**PEX11B, Peroxisomal membrane protein 11B in Homo sapiens (entries 1 to 224 of 672)**

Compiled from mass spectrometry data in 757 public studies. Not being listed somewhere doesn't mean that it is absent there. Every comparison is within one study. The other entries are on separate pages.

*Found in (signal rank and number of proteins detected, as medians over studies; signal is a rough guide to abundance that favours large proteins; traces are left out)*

- MUTZ-3 cells: #300 of 4200 (1 study)
- HepaRG cells: #220 of 1900 (2 studies, 74 to 370)
- pancreatic tumor epithelium: #460 of 3200 (1 study)
- NUGC-4 cells: #410 of 2300 (1 study)
- IMR-90 cells: #1100 of 7500 (1 study)
- rectal cancer: #790 of 4000 (1 study)
- jejunal enteroids: #1100 of 6700 (1 study)
- sperm: #840 of 4000 (7 studies, 590 to 1300)
- vertebra bone marrow: #1000 of 5400 (1 study)
- jejunal enterocytes: #1100 of 6200 (1 study)
- proximal tubular epithelial cells: #1100 of 6400 (1 study)
- hepatic stellate cells: #1200 of 6400 (1 study)
- intervertebral disc (Homo sapiens with Mycobacterium tuberculosis): #570 of 1400 (1 study)
- iPSC-derived microglia: #1200 of 6500 (3 studies, 1200 to 3800)
- perirhinal cortex: #1100 of 4900 (1 study)
- prostate cancer organoids: #1300 of 7100 (1 study)
- limbal epithelial stem cells: #1000 of 4100 (1 study)
- patient-derived glioblastoma cells: #1100 of 4100 (1 study)
- intermediate monocytes: #1100 of 4100 (1 study)
- CA1 region of hippocampus: #1300 of 5300 (1 study)
- RERF-LC-KJ cells: #1000 of 3300 (1 study)
- blood outgrowth endothelial cells: #1700 of 8300 (1 study)
- MCF7 and T47D cells: #1600 of 7400 (1 study)
- MFM223 and MDA-MB-231 cells: #1500 of 6900 (1 study)
- CD4+ T cells: #1700 of 7700 (2 studies, 1600 to 1800)
- 3D bone model: #1100 of 3300 (1 study)
- entorhinal cortex: #1300 of 4800 (1 study)
- pancreatic cancer cells: #1600 of 7000 (2 studies, 860 to 2400)
- leukemic stem/progenitor cells: #1700 of 7800 (1 study)
- pelvis bone marrow: #1500 of 5500 (1 study)
- OE19 cells: #1100 of 3200 (1 study)
- patient-derived tumoroids: #1600 of 6600 (1 study)
- PEO1 cells: #1600 of 6300 (1 study)
- oocytes: #870 of 1900 (1 study)
- prostate tumor orthograft (Homo sapiens with Mus musculus): #1100 of 3000 (1 study)
- jejunal mucosa: #1600 of 6400 (1 study)
- U-87 MG cells: #1800 of 7400 (3 studies, 1100 to 3400)
- liver sinusoidal endothelial cells: #1700 of 6800 (1 study)
- gastric tumor tissue: #810 of 1500 (1 study)
- OV231 cells: #1800 of 7200 (1 study)
- kidney endothelial cells: #1900 of 8500 (1 study)
- microglia: #1800 of 7200 (1 study)
- RCC4 cells: #1700 of 6300 (1 study)
- iPSC-derived astrocytes: #1800 of 6800 (4 studies, 1100 to 3000)
- cardiac endothelial cells: #2000 of 8400 (1 study)
- CD4+ CAR-T cells: #1500 of 5100 (1 study)
- MD55A3 cells: #1900 of 7700 (1 study)
- liver endothelial cells: #2000 of 8400 (1 study)
- monocytes (Homo sapiens with Zika virus): #1200 of 2800 (1 study)
- liver metastasis: #1800 of 7000 (1 study)
- MKN45 cells: #1100 of 2400 (1 study)
- MCF7-TR cells: #780 of 1300 (1 study)
- pericytes: #1800 of 6500 (1 study)
- H441 cells: #2000 of 7700 (2 studies, 1900 to 2000)
- breast tumor: #1500 of 4400 (4 studies, 910 to 2200)
- prefrontal cortex: #2100 of 8500 (1 study)
- HSMM-C3 cells: #1500 of 4100 (1 study)
- bronchoalveolar lavage fluid: #1500 of 4600 (1 study)
- T47D cells: #1700 of 5600 (5 studies, 1200 to 3800)
- RH36 cells: #1500 of 4300 (1 study)
- lung endothelial cells: #2100 of 8500 (1 study)
- kidney cortex: #1800 of 6200 (1 study)
- organotypic epidermis: #1900 of 6700 (1 study)
- iPSC-derived dopaminergic neurons: #2200 of 8800 (1 study)
- MCF-7 cells: #1800 of 6400 (21 studies, middle half 1500 to 2900)
- cultured cancer cells: #2100 of 8300 (1 study)
- macrophages: #1400 of 3600 (2 studies, 1200 to 1600)
- bone marrow stromal stem cells: #1400 of 3700 (1 study)
- monocyte-derived mature dendritic cells (Homo sapiens with Human alphaherpesvirus 1): #1500 of 3900 (1 study)
- D283 Med cells: #2300 of 9600 (1 study)
- SaOS-2 cells: #1700 of 5400 (2 studies, 1400 to 2100)
- AML blasts: #1800 of 5800 (2 studies, 1100 to 2500)
- NCI-H1975 cells: #2100 of 7900 (1 study)
- HCC1937 cells: #1500 of 4100 (1 study)
- PSN1 cells: #2300 of 8900 (1 study)
- QH cells: #1500 of 3500 (1 study)
- bladder cancer cell lines: #1700 of 4900 (1 study)
- placenta barrier model: #2100 of 7000 (1 study)
- CD8+ CAR-T cells: #2000 of 6400 (1 study)
- H4 neuroglioma cells: #1500 of 3500 (1 study)
- occipital cortex: #1500 of 3800 (1 study)
- iPSC-derived midbrain dopaminergic neurons: #2100 of 6800 (2 studies, 2000 to 2100)
- melanoma: #2100 of 7300 (3 studies, 1600 to 3400)
- iPSC-derived neurons: #2200 of 7500 (4 studies, 2000 to 4900)
- mobilized peripheral blood CD34+ cells: #2300 of 8300 (1 study)
- brain: #1800 of 4900 (4 studies, 1100 to 3100)
- Burkitt lymphoma tumor: #1800 of 4900 (1 study)
- MRC-5 cells: #2000 of 5900 (1 study)
- HFF-1 cells: #1900 of 5400 (3 studies, 1600 to 3300)
- ABC-1 cells: #1500 of 3300 (1 study)
- HBLAK cells: #1300 of 2400 (1 study)
- skin organoid epidermis: #2200 of 7100 (1 study)
- SK-BR-3 cells: #1900 of 5600 (1 study)
- KM12 cells: #2100 of 6700 (1 study)
- SNU-387 cells: #2000 of 6300 (2 studies, 250 to 3800)
- NB1 cells: #2400 of 8300 (2 studies, 2000 to 2800)
- NCI-H929 cells: #2400 of 8500 (1 study)
- skin: #1600 of 3800 (4 studies, 500 to 2000)
- hepatocytes: #1500 of 3500 (7 studies, 1200 to 2000)
- Panc 10.05 cells: #1900 of 5500 (1 study)
- MCF10A cells: #2100 of 6300 (7 studies, 1300 to 3100)
- valve interstitial cells: #2300 of 7600 (1 study)
- peripheral blood AML blasts: #2000 of 5500 (1 study)
- H1299 cells: #2300 of 7500 (2 studies, 1400 to 3200)
- occipital artery: #1700 of 4200 (1 study)
- skeletal muscle myotubes: #1500 of 3400 (2 studies, 1300 to 1800)
- 22Rv1 cells: #2000 of 6000 (5 studies, 790 to 3700)
- type 2 skeletal muscle fibers: #1200 of 1900 (1 study)
- nasal epithelium ALI culture (Homo sapiens with Severe acute respiratory syndrome coronavirus 2): #1700 of 4300 (1 study)
- brain microvascular endothelial cells: #1900 of 5100 (4 studies, 1600 to 3900)
- HT-29 cells: #2600 of 9100 (3 studies, 1500 to 4700)
- KM12C cells: #2200 of 6800 (1 study)
- hippocampus: #1900 of 4700 (2 studies, 1500 to 2300)
- THP-1 macrophages: #2000 of 5200 (6 studies, 830 to 4400)
- nasal epithelium ALI culture: #1800 of 4300 (1 study)
- AML cells: #2100 of 5800 (4 studies, 2000 to 3000)
- internal thoracic artery endothelial cells: #1500 of 3000 (1 study)
- peripheral blood leukemia cells: #2100 of 5600 (3 studies, 1900 to 2300)
- iPSC-derived cardioids: #1900 of 4600 (1 study)
- pancreatic duct-like organoids: #1800 of 4200 (1 study)
- NCI-H23 cells: #2200 of 6100 (2 studies, 1900 to 2400)
- SK-MEL-147 cells: #2500 of 8000 (1 study)
- AsPC-1 cells: #2000 of 5300 (2 studies, 1500 to 2500)
- skin fibroblasts: #1900 of 4500 (5 studies, 1400 to 2900)
- dermal fibroblasts: #2100 of 5800 (7 studies, 1600 to 3800)
- monocytes: #1500 of 2900 (2 studies, 1100 to 2000)
- enteroids: #2200 of 6300 (1 study)
- NBL-S cells: #1800 of 3900 (1 study)
- MRC-5 cells (Homo sapiens with Simian adenovirus Y25 with Severe acute respiratory syndrome coronavirus 2): #2200 of 5900 (1 study)
- myospheres: #1400 of 2500 (1 study)
- intrahepatic cholangiocarcinoma cell lines: #1500 of 2700 (1 study)
- gastric cancer cell lines: #2500 of 7500 (1 study)
- AMO-1 cells: #2100 of 5300 (1 study)
- pericytes (Homo sapiens with Human immunodeficiency virus 1 with Severe acute respiratory syndrome coronavirus 2): #2300 of 6500 (1 study)
- brain endothelial cells: #2600 of 8500 (1 study)
- neutrophils: #1600 of 3000 (3 studies, 1100 to 1800)
- NCI-H292 cells: #1300 of 2000 (1 study)
- N/TERT-1 keratinocytes: #2400 of 6900 (1 study)
- 2-cell embryo: #2200 of 6100 (1 study)
- THP-1 cells: #2200 of 5900 (13 studies, middle half 1700 to 2900)
- aortic endothelial cells: #2300 of 6100 (2 studies)
- pericytes (Homo sapiens with Severe acute respiratory syndrome coronavirus 2): #2300 of 6500 (1 study)
- ML-2 cells: #2200 of 5800 (1 study)
- kidney: #2000 of 4500 (3 studies, 1800 to 3000)
- renal proximal tubular epithelial cells: #2500 of 7500 (1 study)
- induced hepatocytes: #2300 of 5900 (1 study)
- differentiated neural progenitor cells: #2300 of 5900 (1 study)
- intestinal organoid monolayers (Homo sapiens with microbial community): #2400 of 6300 (1 study)
- brain organoids (Homo sapiens with Oropouche virus): #2100 of 5200 (1 study)
- hepatocyte-like cells: #1700 of 3300 (1 study)
- iPSC-derived macrophages: #2400 of 6400 (2 studies, 2100 to 2700)
- BT-474 cells: #2600 of 7700 (2 studies, 2500 to 2700)
- MV4-11 cells: #2500 of 7000 (4 studies, 1700 to 3000)
- stratum corneum: #1800 of 3500 (1 study)
- nasal mucosa: #1900 of 4000 (1 study)
- A549 cells (Homo sapiens with Influenza A virus): #2800 of 8600 (3 studies, 2600 to 3100)
- hippocampal graft (Homo sapiens with Mus musculus): #2600 of 7600 (1 study)
- metastatic tumor: #1400 of 2100 (1 study)
- astrocytes (Homo sapiens with Human immunodeficiency virus 1 with Severe acute respiratory syndrome coronavirus 2): #2300 of 5600 (1 study)
- astrocytes: #2100 of 4800 (2 studies)
- Capan-2 cells: #2100 of 4900 (1 study)
- pelvis: #2200 of 5400 (1 study)
- colorectal tumor: #2700 of 8000 (2 studies, 1700 to 3700)
- CD8+ T cells: #1600 of 2900 (1 study)
- ME-1 cells: #2300 of 5800 (1 study)
- T cells: #2000 of 4400 (5 studies, 1800 to 2500)
- HUVEC: #2400 of 6300 (6 studies, 1100 to 2900)
- frontal cortex: #2000 of 4100 (3 studies, 1600 to 3900)
- cerebral organoids: #2600 of 7200 (4 studies, 2000 to 4000)
- renal proximal tubular epithelial cells (Homo sapiens with BK polyomavirus): #2600 of 7500 (1 study)
- OCI-Ly1 cells: #2700 of 7900 (1 study)
- amniotic fluid cells: #1600 of 2700 (1 study)
- BLM cells: #2700 of 7700 (1 study)
- MEG-01 cells: #2600 of 7300 (2 studies)
- Flp-In T-REx 293 cells: #2800 of 8300 (1 study)
- astrocytes (Homo sapiens with Severe acute respiratory syndrome coronavirus 2): #2300 of 5600 (1 study)
- Tig120 fibroblasts: #1800 of 3500 (1 study)
- glioblastoma cells: #2600 of 7200 (3 studies, 2000 to 3100)
- kidney tubular epithelial cells: #3000 of 9200 (1 study)
- monocyte-derived macrophages: #2300 of 5700 (7 studies, 1200 to 3800)
- liver: #2200 of 4800 (16 studies, middle half 1800 to 2600)
- lung microvascular endothelial cells: #2100 of 4600 (1 study)
- glioblastoma primary cells: #1700 of 3200 (1 study)
- Ewing sarcoma cells: #2700 of 7300 (1 study)
- MKL-1 cells (Homo sapiens with Merkel cell polyomavirus): #2000 of 3900 (1 study)
- BE(2)-C cells: #2700 of 7400 (1 study)
- endothelial cells: #2100 of 4300 (1 study)
- RD cells: #2800 of 7700 (2 studies, 2300 to 3200)
- testis: #2400 of 5700 (1 study)
- monocyte-derived mature dendritic cells: #2000 of 3800 (1 study)
- PNT1A cells: #2300 of 5300 (1 study)
- OECM-1 cells: #2600 of 6700 (1 study)
- OVCAR-3 cells: #3000 of 8700 (2 studies, 2000 to 4000)
- TT cells: #2900 of 8100 (1 study)
- pancreatic β-like cell spheroids: #1600 of 2400 (1 study)
- PC-3 cells: #2600 of 6600 (8 studies, middle half 1800 to 3200)
- induced regulatory T cells: #1900 of 3500 (1 study)
- Panc-1 cells: #2600 of 6600 (5 studies, 1600 to 3600)
- HEK293T cells (Homo sapiens with Severe acute respiratory syndrome coronavirus 2): #2300 of 5200 (1 study)
- PLB-985 cells: #2500 of 5900 (1 study)
- SEM cells: #2900 of 8100 (1 study)
- umbilical vein endothelial cells: #2500 of 5600 (2 studies, 2000 to 2900)
- skin tumor: #2600 of 6500 (1 study)
- platelets: #1900 of 3500 (4 studies, 1400 to 2400)
- temporal artery: #2100 of 4200 (1 study)
- LNCaP cells: #2600 of 6100 (6 studies, 1100 to 4100)
- Calu-3 cells (Homo sapiens with Severe acute respiratory syndrome coronavirus 2): #2800 of 7400 (4 studies, 2000 to 3900)
- iPSC-derived myoblasts: #2500 of 5700 (1 study)
- tumor pericytes: #2500 of 5600 (1 study)
- KM12SM cells: #2700 of 6700 (1 study)
- iPSC-derived endothelial cells: #2700 of 6700 (1 study)
- A431 cells: #2900 of 7900 (3 studies, 2000 to 4600)
- cholangiocytes: #2900 of 7500 (1 study)
- blood neutrophils: #2100 of 4000 (7 studies, 1000 to 2600)
- LPS141 cells: #2700 of 6600 (1 study)
- temporal cortex: #2300 of 4800 (2 studies, 1900 to 2700)
- chronic lymphocytic leukemia cells: #1900 of 3400 (2 studies, 1700 to 2200)
- hepatocyte spheroids: #1900 of 3200 (3 studies, 1700 to 2100)
- SKM-1 cells: #2600 of 6000 (1 study)
- iPSC-derived neural cells: #3100 of 8300 (1 study)
- NCI-H660 cells: #3300 of 9500 (1 study)
- CD34+ bone marrow cells: #2200 of 4100 (1 study)
- LS180 cells: #3500 of 11000 (1 study)
- lung: #2900 of 7300 (4 studies, 2400 to 5900)